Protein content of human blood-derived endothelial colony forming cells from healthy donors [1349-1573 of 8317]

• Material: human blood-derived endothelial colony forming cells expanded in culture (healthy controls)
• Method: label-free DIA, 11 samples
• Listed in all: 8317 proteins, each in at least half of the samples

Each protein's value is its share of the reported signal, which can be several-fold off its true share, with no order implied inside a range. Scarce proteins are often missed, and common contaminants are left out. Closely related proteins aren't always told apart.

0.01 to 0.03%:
• AAK1 [Q2M2I8]
• AAMDC [Q9H7C9]
• ACP2 [P11117]
• ADIRF [Q15847]
• ADK [P55263]
• AGL [P35573]
• AKR1C3 [P42330]
• AP1M1 [Q9BXS5]
• ARHGEF1 [Q92888]
• ARRB1 [P49407]
• ATP6V1E1 [P36543]
• BCAT2 [O15382]
• BRK1 [Q8WUW1]
• BTF3L4 [Q96K17]
• BUB3 [O43684]
• CARS1 [P49589]
• CCDC6 [Q16204]
• CD109 [Q6YHK3]
• CD151 [P48509]
• CDC37L1 [Q7L3B6]
• CERT1 [Q9Y5P4]
• CHD4 [Q14839]
• CHMP5 [Q9NZZ3]
• CLEC14A [Q86T13]
• COPS2 [P61201]
• COX17 [Q14061]
• CPD [O75976]
• CPNE3 [O75131]
• CPOX [P36551]
• CTNNBL1 [Q8WYA6]
• CYB5R1 [Q9UHQ9]
• CYFIP1 [Q7L576]
• CYRIB [Q9NUQ9]
• DCTN3 [O75935]
• DDX21 [Q9NR30]
• DDX42 [Q86XP3]
• DEK [P35659]
• DLAT [P10515]
• DNAJC10 [Q8IXB1]
• DNAJC3 [Q13217]
• DNM3 [Q9UQ16]
• DTYMK [P23919]
• EIF4G2 [P78344]
• ELN [P15502]
• ERO1A [Q96HE7]
• ESYT2 [A0FGR8]
• FES [P07332]
• FILIP1 [Q7Z7B0]
• FKBP15 [Q5T1M5]
• FKBP4 [Q02790]
• FKBP5 [Q13451]
• G3BP2 [Q9UN86]
• GATD3 [P0DPI2]
• GDF15 [Q99988]
• GGH [Q92820]
• GIMAP1 [Q8WWP7]
• GOT1 [P17174]
• HACD3 [Q9P035]
• HADH [Q16836]
• HAPLN3 [Q96S86]
• HCLS1 [P14317]
• HDAC1 [Q13547]
• HIP1R [O75146]
• HLA-B [P01889]
• HSPH1 [Q92598]
• IFITM3/IFITM2 [Q01628]
• IGFBP4 [P22692]
• INF2 [Q27J81]
• IPO9 [Q96P70]
• IST1 [P53990]
• KANK1 [Q14678]
• KPNA2 [P52292]
• LAMTOR5 [O43504]
• LGALS9 [O00182]
• LIMS1 [P48059]
• LPCAT2 [Q7L5N7]
• LSM6 [P62312]
• LSM8 [O95777]
• MAP1B [P46821]
• MAVS [Q7Z434]
• MLKL [Q8NB16]
• MOB1B/MOB1A [Q7L9L4]
• MOV10 [Q9HCE1]
• MRPL15 [Q9P015]
• MRPL17 [Q9NRX2]
• MYADM [Q96S97]
• MYDGF [Q969H8]
• NCSTN [Q92542]
• NDUFA2 [O43678]
• NDUFS7 [O75251]
• NIPSNAP1 [Q9BPW8]
• NPTN [Q9Y639]
• NXN [Q6DKJ4]
• OCIAD1 [Q9NX40]
• OXCT1 [P55809]
• PAF1 [Q8N7H5]
• PAFAH1B3 [Q15102]
• PALMD [Q9NP74]
• PDE2A [O00408]
• PFN2 [P35080]
• PKIG [Q9Y2B9]
• PLCG1 [P19174]
• POFUT1 [Q9H488]
• PPIC [P45877]
• PPP3CA [Q08209]
• PREB [Q9HCU5]
• PRPF6 [O94906]
• PRPS2/PRPS1 [P11908]
• PSMB8 [P28062]
• PSME3 [P61289]
• PTGES2 [Q9H7Z7]
• PTGR1 [Q14914]
• PTRHD1 [Q6GMV3]
• RAB27A [P51159]
• RAB3D [O95716]
• RAB5A [P20339]
• RAB8A [P61006]
• RABIF [P47224]
• RANGAP1 [P46060]
• RAP1GDS1 [P52306]
• RBX1 [P62877]
• RHOB [P62745]
• RPE [Q96AT9]
• SAE1 [Q9UBE0]
• SAMM50 [Q9Y512]
• SEC23IP [Q9Y6Y8]
• SEPHS1 [P49903]
• SGTA [O43765]
• SLC16A1 [P53985]
• SLC3A2 [P08195]
• SMAD9/SMAD3/SMAD2/… [O15198]
• SMS [P52788]
• SNX2 [O60749]
• SNX6 [Q9UNH7]
• SP100 [P23497]
• SPTLC1 [O15269]
• STAB1 [Q9NY15]
• STK24 [Q9Y6E0]
• STT3B [Q8TCJ2]
• SUCLG2 [Q96I99]
• SUMF2 [Q8NBJ7]
• SUN2 [Q9UH99]
• SUPT16H [Q9Y5B9]
• SYNPO [Q8N3V7]
• TAPBP [O15533]
• TARDBP [Q13148]
• TBCB [Q99426]
• TMEM167A [Q8TBQ9]
• TNKS1BP1 [Q9C0C2]
• TSPO [P30536]
• TUBG1 [P23258]
• UBA6 [A0AVT1]
• UBE2E1 [P51965]
• UGDH [O60701]
• UQCRB [P14927]
• VAPB [O95292]
• VKORC1 [Q9BQB6]
• VPS4A [Q9UN37]
• WWTR1 [Q9GZV5]
• YKT6 [O15498]
• ZNRD2 [O60232]

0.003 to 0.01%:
• ABCF2 [Q9UG63]
• ACAA2 [P42765]
• ACBD3 [Q9H3P7]
• ADD1 [P35611]
• AIFM1 [O95831]
• BTF3 [P20290]
• CBX1 [P83916]
• CD44 [P16070]
• CHMP3 [Q9Y3E7]
• COPE [O14579]
• COPS4 [Q9BT78]
• CSDE1 [O75534]
• DIABLO [Q9NR28]
• DKC1 [O60832]
• DNAJB1 [P25685]
• DR1 [Q01658]
• ECPAS [Q5VYK3]
• EIF1B/EIF1 [O60739]
• EIF3J [O75822]
• FAF2 [Q96CS3]
• FAM120A [Q9NZB2]
• FERMT2 [Q96AC1]
• FHL3 [Q13643]
• FTL [P02792]
• FXR1 [P51114]
• GATD1 [Q8NB37]
• GFM1 [Q96RP9]
• GGCT [O75223]
• GLTP [Q9NZD2]
• GSPT1/GSPT2 [P15170]
• HUWE1 [Q7Z6Z7]
• LANCL1 [O43813]
• LIMA1 [Q9UHB6]
• LIMS3/LIMS4 [P0CW19]
• MAP1LC3A [Q9H492]
• MYO1D [O94832]
• NDUFV2 [P19404]
• NECTIN2 [Q92692]
• NFIB [O00712]
• NUDT4 [Q9NZJ9]
• PDXK [O00764]
• PEF1 [Q9UBV8]
• PPP1R12A [O14974]
• PPP1R7 [Q15435]
• PRKD2 [Q9BZL6]
• PRPF31 [Q8WWY3]
• PSPC1 [Q8WXF1]
• PTRH2 [Q9Y3E5]
• RO60 [P10155]
• RRAS [P10301]
• SIPA1 [Q96FS4]
• SRC [P12931]
• SULF2 [Q8IWU5]
• SULT1A1 [P50225]
• SYNE2 [Q8WXH0]
• TP53BP1 [Q12888]
• TTC1 [Q99614]
• TWF1 [Q12792]
• UBA2 [Q9UBT2]
• UBAP2L [Q14157]
• USP7 [Q93009]
• VPS29 [Q9UBQ0]
• XPNPEP1 [Q9NQW7]
• ZNF428 [Q96B54]